# glutathione transferase (gstt1a) in Danio rerio [E7EZ94]

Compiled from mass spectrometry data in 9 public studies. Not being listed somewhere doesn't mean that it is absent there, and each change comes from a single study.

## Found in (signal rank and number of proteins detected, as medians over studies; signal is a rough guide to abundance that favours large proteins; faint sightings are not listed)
liver	rank 42 of 3000 (2 studies, 30 to 54)
testis	rank 130 of 1100 (1 study)
endothelial cells	rank 880 of 2000 (1 study)
larval trunk	rank 1500 of 5700 (1 study)
sperm	rank 1600 of 4700 (1 study)
embryo	rank 1500 of 2700 (2 studies, 990 to 2000)
PAC2 cells	rank 2300 of 6400 (1 study)

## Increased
zebrafish PAC2 embryonic cell line cultured cells; day 14 (stationary phase) vs day 8 (exponential phase): 1.6-fold (n=4)
zebrafish PAC2 embryonic cell line cultured cells; day 28 (late stationary phase) vs day 4 (early exponential phase): 3.1-fold (n=3)
zebrafish PAC2 embryonic cell line cultured cells; day 18 (early stationary phase) vs day 7 (mid-exponential phase): 2.5-fold (n=3)

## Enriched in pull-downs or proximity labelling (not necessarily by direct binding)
BONCAT (DBCO-agarose click) pull-downs from whole zebrafish larvae; AHA-labeled (12 h, day) vs unlabeled control: quantified only in AHA day (n=3)
BONCAT (DBCO-agarose click) pull-downs from whole zebrafish larvae; AHA-labeled (12 h, night) vs unlabeled control: quantified only in AHA night (n=3)